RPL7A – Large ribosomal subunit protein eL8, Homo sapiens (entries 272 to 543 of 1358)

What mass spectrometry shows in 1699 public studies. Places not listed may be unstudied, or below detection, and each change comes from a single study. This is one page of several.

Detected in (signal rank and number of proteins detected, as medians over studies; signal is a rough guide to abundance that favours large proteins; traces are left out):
• THP-1 macrophages [no. 140 of 4000 (10 studies, middle half 120 to 190)]
• bone marrow-derived mesenchymal stromal cells [no. 58 of 650 (1 study)]
• SCC13 cells [no. 150 of 4400 (1 study)]
• U-937 cells [no. 160 of 4900 (7 studies, 44 to 250)]
• aortic smooth muscle cells [no. 160 of 5300 (1 study)]
• KURAMOCHI cells [no. 160 of 5100 (1 study)]
• EA.hy926 cells [no. 200 of 7900 (2 studies, 61 to 350)]
• intermediate monocytes [no. 150 of 4100 (1 study)]
• liver endothelial cells [no. 210 of 8400 (1 study)]
• SK-HEP-1 cells [no. 140 of 3600 (1 study)]
• exocrine pancreas [no. 180 of 5800 (2 studies, 170 to 180)]
• HMC3 cells [no. 210 of 8100 (2 studies, 66 to 350)]
• OCI-AML3 cells [no. 150 of 4300 (3 studies, 24 to 160)]
• dermal fibroblasts [no. 170 of 5300 (10 studies, middle half 140 to 260)]
• HCC827 cells [no. 160 of 4500 (2 studies, 140 to 170)]
• Ishikawa cells [no. 170 of 5400 (2 studies, 110 to 240)]
• ME-1 cells [no. 180 of 5800 (1 study)]
• A549 cells [no. 180 of 6200 (32 studies, middle half 120 to 240)]
• RS4;11 cells [no. 180 of 5800 (1 study)]
• A549-ACE2 cells [no. 180 of 5700 (3 studies, 120 to 230)]
• iPSC-derived neurons [no. 190 of 6800 (6 studies, 68 to 540)]
• OVCAR-8 cells [no. 180 of 6000 (3 studies, 110 to 580)]
• PEER cells [no. 140 of 3400 (1 study)]
• C-33 A cells [no. 87 of 1400 (1 study)]
• H1944 cells [no. 120 of 2700 (1 study)]
• QH cells [no. 140 of 3500 (1 study)]
• RPTEC/TERT1 cells [no. 140 of 3300 (2 studies, 88 to 190)]
• AC16 cells [no. 190 of 6500 (2 studies, 110 to 270)]
• pelvis bone marrow [no. 180 of 5500 (1 study)]
• cancer-associated fibroblasts [no. 200 of 6700 (2 studies, 190 to 200)]
• THP-1 cells [no. 160 of 4400 (20 studies, middle half 120 to 220)]
• MNT-1 cells [no. 180 of 5800 (2 studies, 120 to 240)]
• MEG-01 cells [no. 200 of 7300 (2 studies, 200 to 210)]
• RPE1 cells [no. 130 of 3000 (6 studies, 77 to 250)]
• HSB-2 cells [no. 140 of 3300 (1 study)]
• bone marrow [no. 150 of 3800 (2 studies, 140 to 160)]
• kidney tubules [no. 170 of 5000 (1 study)]
• OCI cells [no. 130 of 2900 (1 study)]
• BE(2)-C cells [no. 180 of 5400 (2 studies, 100 to 260)]
• brain organoids (Homo sapiens with Oropouche virus) [no. 180 of 5200 (1 study)]
• MCF7-TR cells [no. 87 of 1300 (1 study)]
• ascending colon [no. 120 of 2300 (1 study)]
• neural progenitor cells [no. 180 of 5700 (5 studies, 68 to 460)]
• ovarian carcinoma [no. 160 of 4400 (1 study)]
• iPSC-derived astrocytes [no. 200 of 6800 (4 studies, 100 to 300)]
• pancreatic neuroendocrine neoplasm [no. 200 of 7000 (1 study)]
• 1BR3-hTERT cells [no. 210 of 7400 (1 study)]
• SW1463 cells [no. 230 of 8600 (1 study)]
• medulloblastoma tumor [no. 220 of 8300 (1 study)]
• mesenchymal stem cells [no. 170 of 4800 (4 studies, 49 to 700)]
• BPH1 cells [no. 98 of 1600 (1 study)]
• colon organoids [no. 140 of 3300 (3 studies, 110 to 940)]
• 22Rv1 cells [no. 180 of 5100 (9 studies, middle half 120 to 210)]
• trophectoderm stem cells [no. 140 of 3000 (1 study)]
• ERα-CALUX cells [no. 170 of 4700 (1 study)]
• MDA-MB-468 cells [no. 190 of 5600 (5 studies, 82 to 350)]
• cardiac microtissue [no. 140 of 3300 (1 study)]
• stem cell-derived cerebral organoids [no. 190 of 5600 (1 study)]
• RD cells (Homo sapiens with Enterovirus A71) [no. 130 of 2600 (1 study)]
• A549-ACE2 cells (Homo sapiens with Severe acute respiratory syndrome-related coronavirus) [no. 190 of 5700 (1 study)]
• A549-ACE2 cells (Homo sapiens with Severe acute respiratory syndrome coronavirus 2) [no. 190 of 5700 (3 studies, 120 to 250)]
• myoblasts [no. 130 of 2700 (2 studies, 110 to 150)]
• dental pulp stem cells [no. 170 of 4400 (1 study)]
• MDA-MB-435 cells [no. 110 of 2000 (1 study)]
• H292 cells [no. 100 of 1700 (1 study)]
• NCH82 cells [no. 130 of 2600 (1 study)]
• conventional CD4+ T cells [no. 140 of 3000 (1 study)]
• articular chondrocytes [no. 160 of 4000 (2 studies, 150 to 180)]
• pancreatic tumor epithelium [no. 140 of 3200 (1 study)]
• AMO-1 cells [no. 160 of 3900 (2 studies, 44 to 280)]
• C-28/I2 cells [no. 160 of 3800 (1 study)]
• HFFF-TERT fibroblasts [no. 220 of 6900 (2 studies, 130 to 300)]
• brain microvascular endothelial cells [no. 180 of 4900 (5 studies, 100 to 250)]
• MDA-MB-231-LM2 cells [no. 200 of 5600 (1 study)]
• MCF7 cells [no. 170 of 4100 (38 studies, middle half 120 to 210)]
• PC-3 cells [no. 200 of 5800 (10 studies, middle half 160 to 240)]
• cardiac endothelial cells [no. 240 of 8400 (1 study)]
• CuFi-5 cells [no. 160 of 3700 (1 study)]
• CD4+ T cells [no. 190 of 5200 (4 studies, 160 to 400)]
• K029A cells [no. 220 of 6600 (1 study)]
• iPSC-derived podocytes [no. 160 of 3400 (1 study)]
• breast cell lines [no. 130 of 2300 (1 study)]
• colon goblet cells [no. 220 of 6800 (1 study)]
• PL45 cells [no. 130 of 2500 (1 study)]
• PL-21 cells [no. 200 of 5700 (1 study)]
• A549 cells (Homo sapiens with Severe acute respiratory syndrome coronavirus 2) [no. 170 of 4100 (4 studies, 150 to 190)]
• SET-2 cells [no. 210 of 5900 (1 study)]
• 143B cells [no. 180 of 4500 (1 study)]
• HPNE cells [no. 140 of 2600 (2 studies, 110 to 170)]
• iPSC-derived cardiomyocytes [no. 190 of 4600 (8 studies, middle half 140 to 270)]
• Caco-2 cells (Homo sapiens with Severe acute respiratory syndrome coronavirus 2) [no. 200 of 5100 (4 studies, 72 to 540)]
• U251 cells [no. 200 of 5400 (3 studies, 36 to 310)]
• MM.1S cells [no. 210 of 5600 (8 studies, middle half 160 to 310)]
• neuroepithelial stem cells [no. 160 of 3200 (1 study)]
• CD3+ T cells [no. 150 of 3100 (1 study)]
• SUIT-2 cells [no. 130 of 2300 (2 studies, 120 to 150)]
• pancreatic stellate cells [no. 140 of 2600 (2 studies, 120 to 170)]
• HGEK-16 gingival keratinocytes (Homo sapiens with Aggregatibacter aphrophilus with Aggregatibacter actinomycetemcomitans) [no. 160 of 3300 (1 study)]
• pluripotent stem cells [no. 210 of 5600 (1 study)]
• astrocytes (Homo sapiens with Severe acute respiratory syndrome coronavirus 2) [no. 210 of 5600 (1 study)]
• A549 cells (Homo sapiens with Human adenovirus C serotype 5) [no. 210 of 5600 (1 study)]
• regulatory T cells [no. 160 of 3100 (1 study)]
• gingival fibroblasts (Homo sapiens with Human alphaherpesvirus 1) [no. 200 of 5200 (1 study)]
• HPB-ALL cells [no. 160 of 3200 (1 study)]
• giant cell tumor of bone cells [no. 240 of 7000 (1 study)]
• Huh7 cells (Homo sapiens with Poliovirus) [no. 120 of 1800 (1 study)]
• A549 cells (Homo sapiens with Influenza B virus) [no. 210 of 5300 (1 study)]
• hTERT-BJ-5ta fibroblasts [no. 140 of 2300 (1 study)]
• A549 cells (Homo sapiens with Simian adenovirus Y25 with Severe acute respiratory syndrome coronavirus 2) [no. 230 of 6400 (1 study)]
• Caki-2 cells [no. 130 of 2100 (2 studies, 120 to 140)]
• aortic endothelial cells [no. 220 of 6100 (2 studies, 180 to 270)]
• adipose-derived stem cells [no. 160 of 3100 (1 study)]
• granulosa cells [no. 180 of 4000 (4 studies, 140 to 620)]
• MEL202 R625G-DEG cells [no. 260 of 7900 (1 study)]
• myoblasts (Homo sapiens with Zika virus) [no. 170 of 3300 (1 study)]
• HSMM-C3 cells [no. 190 of 4100 (1 study)]
• NALM-6 cells [no. 260 of 8100 (1 study)]
• BxPC-3 cells [no. 160 of 2800 (4 studies, 110 to 260)]
• PC-3 and PC-3M cells [no. 150 of 2600 (1 study)]
• melanoma tumor [no. 150 of 2700 (1 study)]
• H441 cells [no. 250 of 7600 (3 studies, 120 to 360)]
• Hs 766T cells [no. 140 of 2400 (2 studies, 130 to 160)]
• LX-2 cells [no. 250 of 7300 (2 studies, 150 to 350)]
• UPMD2 cells [no. 160 of 3200 (1 study)]
• HFFF-TERT fibroblasts (Homo sapiens with Human betaherpesvirus 5) [no. 250 of 7000 (2 studies, 230 to 260)]
• KGN cells [no. 190 of 4100 (3 studies, 140 to 190)]
• intervertebral disc (Homo sapiens with Mycobacterium tuberculosis) [no. 110 of 1400 (1 study)]
• LNCaP-abl cells [no. 130 of 1900 (1 study)]
• head and neck squamous cell carcinoma tumor [no. 280 of 9200 (1 study)]
• MDA-MB-231 cells [no. 190 of 4200 (39 studies, middle half 130 to 240)]
• colorectal cancer organoids [no. 230 of 6200 (3 studies, 230 to 480)]
• astrocytes (Homo sapiens with Human immunodeficiency virus 1 with Severe acute respiratory syndrome coronavirus 2) [no. 220 of 5600 (1 study)]
• U-87 MG cells [no. 210 of 5200 (4 studies, 54 to 280)]
• myotubes [no. 150 of 2500 (3 studies, 150 to 180)]
• memory T cells [no. 220 of 5500 (1 study)]
• iPSC-derived midbrain progenitor cells [no. 240 of 6700 (1 study)]
• NB4 cells [no. 210 of 4900 (2 studies, 160 to 260)]
• OKF6/TERT1 cells [no. 190 of 4100 (1 study)]
• H1688 cells [no. 140 of 2200 (1 study)]
• MKN cells [no. 140 of 2200 (1 study)]
• SeAx cells [no. 180 of 3500 (1 study)]
• organotypic epidermis [no. 250 of 6700 (1 study)]
• peripheral blood leukemia cells [no. 230 of 5600 (3 studies, 190 to 260)]
• naive B cells [no. 180 of 3300 (2 studies, 120 to 230)]
• SW1990 cells [no. 260 of 7000 (1 study)]
• testicular peritubular cells [no. 160 of 2600 (2 studies, 150 to 160)]
• monocytes (Homo sapiens with Zika virus) [no. 160 of 2800 (1 study)]
• UMRC-2 cells [no. 150 of 2400 (1 study)]
• bone marrow stromal stem cells [no. 190 of 3700 (1 study)]
• MKL-1 cells (Homo sapiens with Merkel cell polyomavirus) [no. 190 of 3900 (1 study)]
• pancreatic ductal adenocarcinoma cells [no. 120 of 1400 (1 study)]
• liver microtissues [no. 110 of 1300 (1 study)]
• spleen [no. 180 of 3200 (1 study)]
• olfactory mucosa [no. 180 of 3300 (1 study)]
• meibomian gland carcinoma cells [no. 190 of 3800 (1 study)]
• intrahepatic cholangiocarcinoma cell lines [no. 160 of 2700 (1 study)]
• thymus [no. 170 of 3100 (1 study)]
• amniotic fluid cells [no. 160 of 2700 (1 study)]
• Caco-2 cells [no. 210 of 4500 (7 studies, 36 to 830)]
• T47D cells [no. 210 of 4300 (8 studies, middle half 140 to 250)]
• KBM-7 cells [no. 280 of 7500 (1 study)]
• HaCaT cells [no. 150 of 2300 (10 studies, middle half 120 to 190)]
• HGEK-16 gingival keratinocytes [no. 180 of 3100 (1 study)]
• AML cells [no. 240 of 5800 (4 studies, 120 to 430)]
• LN-229 cells [no. 170 of 2900 (1 study)]
• osteosarcoma cells [no. 270 of 7100 (1 study)]
• T2 cells [no. 220 of 4700 (1 study)]
• MRC-5 cells (Homo sapiens with Simian adenovirus Y25 with Severe acute respiratory syndrome coronavirus 2) [no. 250 of 5900 (1 study)]
• neural stem cells [no. 300 of 8400 (2 studies, 100 to 500)]
• RPMI-8226 cells [no. 230 of 4900 (3 studies, 150 to 390)]
• HGEK-16 gingival keratinocytes (Homo sapiens with Aggregatibacter actinomycetemcomitans) [no. 190 of 3300 (1 study)]
• HCT-15 cells [no. 250 of 5900 (2 studies, 84 to 420)]
• distal colon [no. 130 of 1600 (1 study)]
• epidermis of skin equivalent [no. 200 of 3700 (1 study)]
• DKFZ-BT40 cells [no. 250 of 5600 (1 study)]
• Tig120 fibroblasts [no. 200 of 3500 (1 study)]
• Ewing sarcoma cells [no. 290 of 7300 (1 study)]
• H460 cells [no. 230 of 4800 (2 studies, 130 to 340)]
• HFFF2 cells [no. 280 of 6700 (1 study)]
• HepAD38 cells [no. 220 of 4400 (1 study)]
• HGEK-16 gingival keratinocytes (Homo sapiens with Aggregatibacter aphrophilus) [no. 190 of 3300 (1 study)]
• SK-BR-3 cells [no. 250 of 5600 (3 studies, 190 to 340)]
• cerebral organoids [no. 250 of 5400 (9 studies, middle half 190 to 280)]
• osteoblasts [no. 290 of 7100 (1 study)]
• frontal lobe [no. 180 of 3000 (1 study)]
• HFF-1 cells (Homo sapiens with Monkeypox virus) [no. 190 of 3000 (1 study)]
• skeletal muscle myotubes [no. 200 of 3400 (2 studies, 130 to 270)]
• 786-O cells [no. 140 of 1600 (3 studies, 99 to 350)]
• endometrium [no. 220 of 4000 (1 study)]
• stratum corneum [no. 210 of 3500 (1 study)]
• exocrine pancreas parenchyma [no. 170 of 2500 (1 study)]
• synovial membrane [no. 290 of 7000 (1 study)]
• luminal progenitor cells [no. 270 of 5800 (1 study)]
• HCCLM3 cells [no. 270 of 5800 (1 study)]
• MAST109 cells [no. 330 of 8700 (1 study)]
• NCI-H838 cells [no. 200 of 3100 (1 study)]
• N/TERT-1 keratinocytes [no. 290 of 6900 (1 study)]
• Huh1 cells [no. 270 of 5900 (2 studies, 79 to 460)]
• THP-1 cells (Homo sapiens with Mycobacterium marinum) [no. 200 of 3100 (1 study)]
• MUTZ-3 cells [no. 230 of 4200 (1 study)]
• HLE-B3 cells [no. 240 of 4600 (1 study)]
• lung tumor [no. 250 of 4700 (5 studies, 120 to 1300)]
• HCC38 cells [no. 110 of 960 (1 study)]
• Capan-2 cells [no. 180 of 2400 (3 studies, 120 to 240)]
• bladder cancer cell lines [no. 250 of 4900 (1 study)]
• H1975 cells [no. 200 of 3000 (1 study)]
• VCaP cells [no. 290 of 6300 (2 studies, 240 to 330)]
• proximal colon [no. 140 of 1600 (1 study)]
• BEAS-2B cells [no. 180 of 2500 (3 studies, 54 to 280)]
• ovarian clear cell carcinoma cells [no. 280 of 6100 (1 study)]
• metastatic pancreatic ductal adenocarcinoma tumor [no. 300 of 7000 (1 study)]
• iPSC-derived microglia [no. 250 of 4800 (4 studies, 210 to 430)]
• iPSC-derived endothelial cells [no. 300 of 6700 (1 study)]
• 92-1 cells [no. 200 of 2900 (1 study)]
• glioblastoma stem cells [no. 200 of 2900 (2 studies, 120 to 280)]
• iPSC-derived myoblasts [no. 280 of 5700 (1 study)]
• MOLT-4 cells [no. 280 of 5600 (2 studies, 160 to 390)]
• iPSC-derived cardioids [no. 250 of 4600 (1 study)]
• cytotrophoblast progenitor cells [no. 200 of 2900 (1 study)]
• A-498 cells [no. 270 of 5300 (2 studies, 110 to 440)]
• kidney tubular epithelial cells [no. 360 of 9200 (1 study)]
• NUGC cells [no. 180 of 2200 (1 study)]
• breast tumor [no. 210 of 3200 (9 studies, middle half 150 to 240)]
• AsPC-1 cells [no. 240 of 4000 (3 studies, 170 to 300)]
• HEK293T cells (Homo sapiens with Human immunodeficiency virus 2) [no. 110 of 820 (1 study)]
• SNU-387 cells [no. 300 of 6300 (2 studies, 95 to 510)]
• placental villi [no. 220 of 3200 (1 study)]
• BT-20 cells [no. 300 of 6000 (2 studies, 110 to 490)]
• dermal lymphatic endothelial cells [no. 260 of 4600 (1 study)]
• teratoma [no. 230 of 3400 (1 study)]
• cardiac organoids [no. 280 of 5200 (2 studies, 250 to 320)]
• HFE cells [no. 160 of 1700 (1 study)]
• skin fibroblasts [no. 250 of 3900 (10 studies, middle half 160 to 260)]
• SK-OV-3 cells [no. 230 of 3400 (6 studies, 69 to 350)]
• low-density neutrophils [no. 220 of 3200 (1 study)]
• peripheral blood AML blasts [no. 290 of 5500 (1 study)]
• WI-38 cells [no. 200 of 2500 (1 study)]
• GAMG cells [no. 330 of 7000 (2 studies, 160 to 500)]
• HEK293T cells (Homo sapiens with Severe acute respiratory syndrome coronavirus 2) [no. 290 of 5200 (1 study)]
• LOUCY cells [no. 240 of 3600 (1 study)]
• stem cell-derived cardiomyocyte aggregates [no. 250 of 4000 (1 study)]
• bone marrow plasma cells [no. 280 of 4900 (2 studies, 110 to 450)]
• iPS cells [no. 230 of 3400 (5 studies, 71 to 270)]
• C3A cells [no. 240 of 3400 (1 study)]
• RH36 cells [no. 260 of 4300 (1 study)]
• colon [no. 240 of 3500 (10 studies, middle half 190 to 470)]
• cortical neurons [no. 190 of 2200 (1 study)]
• prostate cancer organoids [no. 340 of 7100 (1 study)]
• TEX cells [no. 330 of 6800 (1 study)]
• kidney organoids [no. 250 of 3800 (2 studies, 200 to 300)]
• astrocytes [no. 260 of 4000 (3 studies, 190 to 410)]
• bone marrow mesenchymal progenitor cells [no. 240 of 3500 (1 study)]
• LM2 cells [no. 350 of 7400 (1 study)]
• peripheral blood mononuclear cells [no. 320 of 5900 (5 studies, 230 to 2000)]
• ileum [no. 240 of 3500 (1 study)]
• bronchial epithelial cells (Homo sapiens with Severe acute respiratory syndrome coronavirus 2) [no. 300 of 5400 (1 study)]
• vertebra [no. 310 of 5700 (1 study)]
• epithelial cells [no. 220 of 2900 (1 study)]
• esophageal epithelium [no. 210 of 2500 (1 study)]
• CFPAC-1 cells [no. 190 of 2200 (2 studies, 160 to 230)]
• pericytes (Homo sapiens with Human immunodeficiency virus 1 with Severe acute respiratory syndrome coronavirus 2) [no. 330 of 6500 (1 study)]
• placental villi (Homo sapiens with Zika virus) [no. 240 of 3200 (1 study)]
• SCC-25 cells [no. 240 of 3300 (1 study)]
• honeycomb cyst airway [no. 250 of 3500 (1 study)]
• GSC456 glioblastoma stem cells [no. 350 of 7000 (1 study)]
• thyroid gland [no. 260 of 4000 (3 studies, 86 to 440)]
• colorectal adenoma [no. 300 of 5200 (2 studies, 180 to 420)]
• vertebra bone marrow [no. 310 of 5400 (1 study)]
• Ewing sarcoma xenograft tumors (Homo sapiens with Mus musculus) [no. 310 of 5600 (1 study)]
• UPMM3 cells [no. 240 of 3200 (1 study)]
• epidermis [no. 180 of 1900 (5 studies, 140 to 1200)]
• CD4+ CAR-T cells [no. 300 of 5100 (1 study)]